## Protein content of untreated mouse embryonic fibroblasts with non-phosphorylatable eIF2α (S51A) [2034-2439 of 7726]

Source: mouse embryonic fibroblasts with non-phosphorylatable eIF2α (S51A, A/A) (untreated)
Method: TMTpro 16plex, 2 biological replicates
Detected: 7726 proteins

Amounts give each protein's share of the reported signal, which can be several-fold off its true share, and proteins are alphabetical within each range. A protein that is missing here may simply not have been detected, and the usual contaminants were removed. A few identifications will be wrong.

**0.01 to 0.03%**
Ablim1 Actin-binding LIM protein 1
Acsl5 Long-chain-fatty-acid--CoA ligase 5
Ada Adenosine deaminase
Add1 Alpha-adducin
Ak3 GTP:AMP phosphotransferase AK3, mitochondrial
Aldh16a1 Aldehyde dehydrogenase family 16 member A1
Aldh3a2 Aldehyde dehydrogenase family 3 member A2
Ap2s1 AP-2 complex subunit sigma
App Amyloid-beta precursor protein
Arid2 AT-rich interactive domain-containing protein 2
Arid4b AT-rich interactive domain-containing protein 4B
Arl6ip5 PRA1 family protein 3
Arpc4 Actin-related protein 2/3 complex subunit 4
Arpin Arpin
Ascc2 Activating signal cointegrator 1 complex subunit 2
Asl Argininosuccinate lyase
Ass1 Argininosuccinate synthase
Atl2 Atlastin-2
Axl Tyrosine-protein kinase receptor UFO
B2m Beta-2-microglobulin
Bag1 BAG family molecular chaperone regulator 1
Brd2 Bromodomain-containing protein 2
Brd8 Bromodomain-containing protein 8
Bst2 Bone marrow stromal antigen 2
Cask Peripheral plasma membrane protein CASK
Cc2d1a Coiled-coil and C2 domain-containing protein 1A
Ccdc93 Coiled-coil domain-containing protein 93
Cd2bp2 CD2 antigen cytoplasmic tail-binding protein 2
Cdc16 Cell division cycle protein 16 homolog
Cdc27 Cell division cycle protein 27 homolog
Cdk9 Cyclin-dependent kinase 9
Celf1 CUGBP Elav-like family member 1
Cemip2 Cell surface hyaluronidase
Cers2 Ceramide synthase 2
Cers5 Ceramide synthase 5
Cert1 Ceramide transfer protein
Chek1 Serine/threonine-protein kinase Chk1
Chmp4b Charged multivesicular body protein 4b
Chtf18 Chromosome transmission fidelity protein 18 homolog
Ckap2 Cytoskeleton-associated protein 2
Clptm1 Putative lipid scramblase CLPTM1
Cnot10 CCR4-NOT transcription complex subunit 10
Coa7 Cytochrome c oxidase assembly factor 7
Cog3 Conserved oligomeric Golgi complex subunit 3
Col6a3 Collagen alpha-3(VI) chain
Comt Catechol O-methyltransferase
Coro1b Coronin-1B
COX2 Cytochrome c oxidase subunit 2
Cpne2 Copine-2
Cpox Oxygen-dependent coproporphyrinogen-III oxidase, mitochondrial
Cpsf3 Cleavage and polyadenylation specificity factor subunit 3
Crtap Cartilage-associated protein
Crybg1 Crystallin beta-gamma domain containing 1
Csk Tyrosine-protein kinase CSK
Ctnnb1 Catenin beta-1
Ctsa Lysosomal protective protein
Cwf19l1 CWF19-like protein 1
Cyb5r1 NADH-cytochrome b5 reductase 1
Cycs Cytochrome c, somatic
Cyld Ubiquitin carboxyl-terminal hydrolase CYLD
Cyp20a1 Cytochrome P450 20A1
Cyrib CYFIP-related Rac1 interactor B
Dag1 Dystroglycan 1
Dcaf13 DDB1- and CUL4-associated factor 13
Ddi2 Protein DDI1 homolog 2
Ddx10 Probable ATP-dependent RNA helicase DDX10
Ddx41 Probable ATP-dependent RNA helicase DDX41
Ddx51 ATP-dependent RNA helicase DDX51
Dip2b Disco-interacting protein 2 homolog B
Dlgap5 Disks large-associated protein 5
Dnaaf10 Dynein axonemal assembly factor 10
Dnaaf5 Dynein axonemal assembly factor 5
Dock1 Dedicator of cytokinesis protein 1
Dpf2 Zinc finger protein ubi-d4
Dtx3l E3 ubiquitin-protein ligase DTX3L
Dynlrb1 Dynein light chain roadblock-type 1
Ece1 Endothelin-converting enzyme 1
Echs1 Enoyl-CoA hydratase, mitochondrial
Edf1 Endothelial differentiation-related factor 1
Eed Polycomb protein EED
Eef1e1 Eukaryotic translation elongation factor 1 epsilon-1
Eefsec Selenocysteine-specific elongation factor
Eif4a2 Eukaryotic initiation factor 4A-II
Elac2 Zinc phosphodiesterase ELAC protein 2
Elmo2 Engulfment and cell motility protein 2
Eloa Elongin-A
Elp4 Elongator complex protein 4
Emc3 ER membrane protein complex subunit 3
Emc7 Endoplasmic reticulum membrane protein complex subunit 7
Emd Emerin
Eml4 Echinoderm microtubule-associated protein-like 4
Eps8l2 Epidermal growth factor receptor kinase substrate 8-like protein 2
Esyt2 Extended synaptotagmin-2
Ethe1 Persulfide dioxygenase ETHE1, mitochondrial
Exoc1 Exocyst complex component 1
Exosc7 Exosome complex exonuclease RRP42
Exosc8 Exosome complex component RRP43
Ezh2 Histone-lysine N-methyltransferase EZH2
F3 Tissue factor
Fads1 Acyl-CoA (8-3)-desaturase
Fam107b Protein FAM107B
Fam3c Protein FAM3C
Fam91a1 Protein FAM91A1
Fmn1 Formin-1
Fmnl3 Formin-like protein 3
Fnbp4 Formin-binding protein 4
Focad Focadhesin
Frg1 Protein FRG1
Fryl FRY like transcription coactivator
Fstl1 Follistatin-related protein 1
Ftl1 Ferritin
Gabarapl2 Gamma-aminobutyric acid receptor-associated protein-like 2
Galnt2 Polypeptide N-acetylgalactosaminyltransferase 2
Galnt7 N-acetylgalactosaminyltransferase 7
Gbp7 Guanylate-binding protein 7
Gcat 2-amino-3-ketobutyrate coenzyme A ligase, mitochondrial
Gclc Glutamate--cysteine ligase catalytic subunit
Glo1 Lactoylglutathione lyase
Glyr1 Cytokine-like nuclear factor N-PAC
Gna11 Guanine nucleotide-binding protein subunit alpha-11
Gnai3 Guanine nucleotide-binding protein G(i) subunit alpha-3
Gnb2 Guanine nucleotide-binding protein G(I)/G(S)/G(T) subunit beta-2
Gns N-acetylglucosamine-6-sulfatase
Golga5 Golgin subfamily A member 5
Gpc1 Glypican-1
Gpd1l Glycerol-3-phosphate dehydrogenase 1-like protein
Gpx4 Phospholipid hydroperoxide glutathione peroxidase GPX4
Gripap1 GRIP1-associated protein 1
Grk2 Beta-adrenergic receptor kinase 1
Grn Progranulin
Gstm2 Glutathione S-transferase Mu 2
Gtf2b Transcription initiation factor IIB
Gtf2e2 General transcription factor IIE subunit 2
Gtf3c4 General transcription factor 3C polypeptide 4
Gtf3c5 General transcription factor 3C polypeptide 5
Gusb Beta-glucuronidase
Hars2 Histidine--tRNA ligase, mitochondrial
Haus6 HAUS augmin-like complex, subunit 6
Haus7 HAUS augmin-like complex subunit 7
Hbs1l HBS1-like protein
Herc4 Probable E3 ubiquitin-protein ligase HERC4
Hibch 3-hydroxyisobutyryl-CoA hydrolase, mitochondrial
Hpcal1 Hippocalcin-like protein 1
Htt Huntingtin
Ifrd1 Interferon-related developmental regulator 1
Ikbip Inhibitor of nuclear factor kappa-B kinase-interacting protein
Ilkap Integrin-linked kinase-associated serine/threonine phosphatase 2C
Itch E3 ubiquitin-protein ligase Itchy
Itsn1 Intersectin-1
Itsn2 Intersectin-2
Ivd Isovaleryl-CoA dehydrogenase, mitochondrial
Jmjd1c Probable JmjC domain-containing histone demethylation protein 2C
Jup Junction plakoglobin
Kif13b Kinesin-like protein
Kirrel1 Kin of IRRE-like protein 1
Klhdc4 Kelch domain-containing protein 4
Lamp1 Lysosome-associated membrane glycoprotein 1
Lamp2 Lysosome-associated membrane glycoprotein 2
Lancl2 LanC-like protein 2
Ldhb L-lactate dehydrogenase B chain
Lnpk Endoplasmic reticulum junction formation protein lunapark
Lsg1 Large subunit GTPase 1 homolog
Lsm4 U6 snRNA-associated Sm-like protein LSm4
Luc7l3 Luc7-like protein 3
Macroh2a2 Core histone macro-H2A.2
Mad2l1 Mitotic spindle assembly checkpoint protein MAD2A
Maged1 Melanoma-associated antigen D1
Map2k4 Dual specificity mitogen-activated protein kinase kinase 4
Map6 Microtubule-associated protein 6
Mapkapk2 MAP kinase-activated protein kinase 2
Mcm10 Protein MCM10 homolog
Mcts1 Malignant T-cell-amplified sequence 1
Med17 Mediator of RNA polymerase II transcription subunit 17
Memo1 Protein MEMO1
Mfap1b/Mfap1a Microfibrillar-associated protein 1B
Mia2 MIA SH3 domain ER export factor 2
Mical1 [F-actin]-monooxygenase MICAL1
Micall2 MICAL-like protein 2
Minpp1 Multiple inositol polyphosphate phosphatase 1
Mob1a MOB kinase activator 1A
Mob4 MOB-like protein phocein
Morc3 MORC family CW-type zinc finger protein 3
Morf4l1 Mortality factor 4-like protein 1
Morf4l2 Mortality factor 4-like protein 2
Mpp1 55 kDa erythrocyte membrane protein
Mpp7 MAGUK p55 subfamily member 7
Mrpl10 Large ribosomal subunit protein uL10m
Mrpl15 Large ribosomal subunit protein uL15m
Mrpl37 Large ribosomal subunit protein mL37
Mrps30 Large ribosomal subunit protein mL65
Mrps31 Small ribosomal subunit protein mS31
Mrps7 Small ribosomal subunit protein uS7m
Mtarc2 Mitochondrial amidoxime reducing component 2
Mtx1 Metaxin-1
Mtx2 Metaxin-2
Myo1d Unconventional myosin-Id
Myo6 Unconventional myosin-VI
Nbn Nibrin
Ncstn Nicastrin
Nde1 Nuclear distribution protein nudE homolog 1
Ndufb10 NADH dehydrogenase [ubiquinone] 1 beta subcomplex subunit 10
Ndufs3 NADH dehydrogenase [ubiquinone] iron-sulfur protein 3, mitochondrial
Ndufs6 NADH dehydrogenase [ubiquinone] iron-sulfur protein 6, mitochondrial
Nemf Ribosome quality control complex subunit NEMF
Nenf Neudesin
Nf1 Neurofibromin
Nfxl1 Nuclear transcription factor, X-box binding-like 1
Nit2 Omega-amidase NIT2
Nmi N-myc-interactor
Nmral1 NmrA-like family domain-containing protein 1
Nob1 RNA-binding protein NOB1
Noc4l Nucleolar complex protein 4 homolog
Nol8 Nucleolar protein 8
Nosip Nitric oxide synthase-interacting protein
Nt5c2 Cytosolic purine 5'-nucleotidase
Nudcd3 NudC domain-containing protein 3
Nudt5 ADP-sugar pyrophosphatase
Nup35 Nucleoporin NUP35
Nup58 Nucleoporin p58/p45
Oas1a 2'-5'-oligoadenylate synthase 1A
Orc3 Origin recognition complex subunit 3
Otud4 OTU domain-containing protein 4
Pals2 Protein PALS2
Pank4 4'-phosphopantetheine phosphatase
Parn Poly(A)-specific ribonuclease PARN
Parvb Beta-parvin
Pbk Lymphokine-activated killer T-cell-originated protein kinase
Pcyox1 Prenylcysteine oxidase 1
Pdcl3 Phosducin-like protein 3
Pdk3 [Pyruvate dehydrogenase (acetyl-transferring)] kinase isozyme 3, mitochondrial
Pgm3 Phosphoacetylglucosamine mutase
Pgrmc2 Membrane-associated progesterone receptor component 2
Phf3 PHD finger protein 3
Piezo1 Piezo-type mechanosensitive ion channel component 1
Pigs GPI-anchor transamidase component PIGS
Pik3c2a Phosphatidylinositol 4-phosphate 3-kinase C2 domain-containing subunit alpha
Pik3c3 Phosphatidylinositol 3-kinase catalytic subunit type 3
Pik3cb Phosphatidylinositol 4,5-bisphosphate 3-kinase catalytic subunit beta isoform
Pin4 Peptidyl-prolyl cis-trans isomerase NIMA-interacting 4
Plau Urokinase-type plasminogen activator
Plcd1 1-phosphatidylinositol 4,5-bisphosphate phosphodiesterase delta-1
Plekho2 Pleckstrin homology domain-containing family O member 2
Pmm2 Phosphomannomutase 2
Pno1 RNA-binding protein PNO1
Pole DNA polymerase epsilon catalytic subunit A
Polr1e DNA-directed RNA polymerase I subunit RPA49
Polr2e DNA-directed RNA polymerases I, II, and III subunit RPABC1
Polr3a DNA-directed RNA polymerase
Ppa2 Inorganic pyrophosphatase 2, mitochondrial
Ppil2 RING-type E3 ubiquitin-protein ligase PPIL2
Ppp1r18 Phostensin
Ppp1r21 Protein phosphatase 1 regulatory subunit 21
Ppp3r1 Calcineurin subunit B type 1
Ppp4c Serine/threonine-protein phosphatase 4 catalytic subunit
Ppp4r3b Serine/threonine-protein phosphatase 4 regulatory subunit 3B
Ppp6r1 Serine/threonine-protein phosphatase 6 regulatory subunit 1
Preb Guanine nucleotide-exchange factor SEC12
Prim1 DNA primase small subunit
Prkacb cAMP-dependent protein kinase catalytic subunit beta
Prkar2a cAMP-dependent protein kinase type II-alpha regulatory subunit
Prpsap2 Phosphoribosyl pyrophosphate synthase-associated protein 2
Psmb8 Proteasome subunit beta type-8
Ptges2 Prostaglandin E synthase 2
Ptgr1 Prostaglandin reductase 1
Pura Transcriptional activator protein Pur-alpha
Pxn Paxillin
Qsox2 Sulfhydryl oxidase 2
Rabep1 Rab GTPase-binding effector protein 1
Rabgef1 Rab5 GDP/GTP exchange factor
Rad18 E3 ubiquitin-protein ligase RAD18
Ralb Ras-related protein Ral-B
Rap1b Ras-related protein Rap-1b
Rbbp5 Retinoblastoma-binding protein 5
Rbm12 RNA-binding protein 12
Rbm34 RNA-binding protein 34
Rbm5 RNA-binding protein 5
Rbm8a RNA-binding protein 8A
Rela Transcription factor p65
Rexo4 RNA exonuclease 4
Rheb GTP-binding protein Rheb
Rhog Rho-related GTP-binding protein RhoG
Rhot1 Mitochondrial Rho GTPase 1
Rnf2 E3 ubiquitin-protein ligase RING2
Rnps1 RNA-binding protein with serine-rich domain 1
Rpa3 Replication protein A 14 kDa subunit
Rpf2 Ribosome production factor 2 homolog
Rps29 Small ribosomal subunit protein uS14
Rptor Regulatory-associated protein of mTOR
Rrp8 Ribosomal RNA-processing protein 8
Rrp9 U3 small nucleolar RNA-interacting protein 2
Sacs Sacsin
Sap18 Histone deacetylase complex subunit SAP18
Scyl2 SCY1-like protein 2
Sdad1 Protein SDA1 homolog
Selenof Selenoprotein F
Sephs1 Selenide, water dikinase 1
Septin5 Septin-5
Setd1a Histone-lysine N-methyltransferase SETD1A
Sf3b6 Splicing factor 3B subunit 6
Sfxn1 Sideroflexin-1
Sh3bp1 SH3 domain-binding protein 1
Sh3glb2 Endophilin-B2
Shc1 SHC-transforming protein 1
Shcbp1 SHC SH2 domain-binding protein 1
Sin3a Paired amphipathic helix protein Sin3a
Slc12a2 Solute carrier family 12 member 2
Slmap Sarcolemmal membrane-associated protein
Slu7 Pre-mRNA-splicing factor SLU7
Smarcb1 SWI/SNF-related matrix-associated actin-dependent regulator of chromatin subfamily B member 1
Smc6 Structural maintenance of chromosomes protein 6
Smndc1 Survival of motor neuron-related-splicing factor 30
Sntb2 Beta-2-syntrophin
Snx3 Sorting nexin-3
Sparc SPARC
Sqor Sulfide:quinone oxidoreductase, mitochondrial
Srp19 Signal recognition particle 19 kDa protein
Srrm1 Serine/arginine repetitive matrix protein 1
Ssbp1 Single-stranded DNA-binding protein
Stat2 Signal transducer and activator of transcription 2
Stat5a Signal transducer and activator of transcription 5A
Stim2 Stromal interaction molecule 2
Stk38 Serine/threonine-protein kinase 38
Strip1 Striatin-interacting protein 1
Strn3 Striatin-3
Stub1 E3 ubiquitin-protein ligase CHIP
Stx12 Syntaxin-12
Stx5 Syntaxin-5
Stxbp2 Syntaxin-binding protein 2
Supv3l1 ATP-dependent RNA helicase SUPV3L1, mitochondrial
Surf4 Surfeit locus protein 4
Synrg Synergin gamma
Taf9 Transcription initiation factor TFIID subunit 9
Tapbp Tapasin
Tax1bp1 Tax1-binding protein 1 homolog
Tbk1 Serine/threonine-protein kinase TBK1
Tbl2 Transducin beta-like protein 2
Tbrg4 FAST kinase domain-containing protein 4
Tfam Transcription factor A, mitochondrial
Thoc5 THO complex subunit 5 homolog
Tia1 Cytotoxic granule associated RNA binding protein TIA1
Timm8a1 Mitochondrial import inner membrane translocase subunit Tim8 A
Tiprl TIP41-like protein
Tma16 Translation machinery-associated protein 16
Tmed5 Transmembrane emp24 domain-containing protein 5
Tmem209 Transmembrane protein 209
Tmf1 TATA element modulatory factor
Tmsb4x Thymosin beta-4
Tmx1 Thioredoxin-related transmembrane protein 1
Tmx3 Protein disulfide-isomerase TMX3
Tollip Toll-interacting protein
Tor1b Torsin-1B
Trappc8 Trafficking protein particle complex 8
Trim32 E3 ubiquitin-protein ligase TRIM32
Trim56 E3 ubiquitin-protein ligase TRIM56
Trmt1l tRNA (guanine(27)-N(2))-dimethyltransferase
Trnt1 CCA tRNA nucleotidyltransferase 1, mitochondrial
Trps1 Zinc finger transcription factor Trps1
Tubg1/Tubg2 Tubulin gamma-1 chain
Tyms Thymidylate synthase
Uap1 UDP-N-acetylhexosamine pyrophosphorylase
Ube2s Ubiquitin-conjugating enzyme E2 S
Ubfd1 Ubiquitin domain-containing protein UBFD1
Ubl5 Ubiquitin-like protein 5
Ubr1 E3 ubiquitin-protein ligase UBR1
Ubr7 Putative E3 ubiquitin-protein ligase UBR7
Ubxn1 UBX domain-containing protein 1
Uchl1 Ubiquitin carboxyl-terminal hydrolase isozyme L1
Uck2 Uridine-cytidine kinase 2
Ufsp2 Ufm1-specific protease 2
Uggt2 UDP-glucose:glycoprotein glucosyltransferase 1
Uqcrb Cytochrome b-c1 complex subunit 7
Usp34 Ubiquitin carboxyl-terminal hydrolase 34
Utp3 Something about silencing protein 10
Vcpip1 Deubiquitinating protein VCPIP1
Vps13a Intermembrane lipid transfer protein VPS13A
Vps36 Vacuolar protein-sorting-associated protein 36
Vps45 Vacuolar protein sorting-associated protein 45
Vta1 Vacuolar protein sorting-associated protein VTA1 homolog
Washc4 WASH complex subunit 4
Wdr4 tRNA (guanine-N(7)-)-methyltransferase non-catalytic subunit WDR4
Wdr46 WD repeat-containing protein 46
Wdr48 WD repeat-containing protein 48
Wdr6 tRNA (34-2'-O)-methyltransferase regulator WDR6
Wdr77 Methylosome protein WDR77
Xpot Exportin-T
Xrcc1 DNA repair protein XRCC1
Zc3h4 Zinc finger CCCH domain-containing protein 4
Zcchc8 Zinc finger CCHC domain-containing protein 8
Zmpste24 CAAX prenyl protease 1 homolog
Zmynd8 Zinc finger, MYND-type containing 8
Znf326 DBIRD complex subunit ZNF326
Znf622 Cytoplasmic 60S subunit biogenesis factor ZNF622
Zpr1 Zinc finger protein ZPR1
Zzef1 Zinc finger ZZ-type and EF-hand domain-containing protein 1

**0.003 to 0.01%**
Atp1b1 Sodium/potassium-transporting ATPase subunit beta-1
Czib CXXC motif containing zinc binding protein
Dhx16 Pre-mRNA-splicing factor ATP-dependent RNA helicase DHX16
Gbp3 Guanylate-binding protein 3
Kin DNA/RNA-binding protein KIN17
Nrbp1 Nuclear receptor-binding protein
Osgep tRNA N6-adenosine threonylcarbamoyltransferase
Phf5a PHD finger-like domain-containing protein 5A
Pik3r4 Phosphoinositide 3-kinase regulatory subunit 4
Ppan Suppressor of SWI4 1 homolog
Ppp3ca Protein phosphatase 3 catalytic subunit alpha
Tsnax Translin-associated protein X